# TATA element modulatory factor 1 (TMF1) in Sus scrofa [F1SFP6]

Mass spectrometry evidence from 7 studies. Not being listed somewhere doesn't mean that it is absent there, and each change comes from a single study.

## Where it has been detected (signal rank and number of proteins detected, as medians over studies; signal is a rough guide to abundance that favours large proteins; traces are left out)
- endometrium | #1400 of 5100 (1 study)
- pancreas | #2500 of 6500 (2 studies, 2000 to 3000)
- anterior pituitary cells | #2800 of 6400 (1 study)
- liver | #2800 of 5600 (1 study)
- pancreatic ductal organoids | #3700 of 8300 (1 study)

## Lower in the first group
- 6 months vs 0 months old, small-body Lijiang pigs, in longissimus dorsi muscle of small-body Lijiang pigs: 2.4-fold (n=3)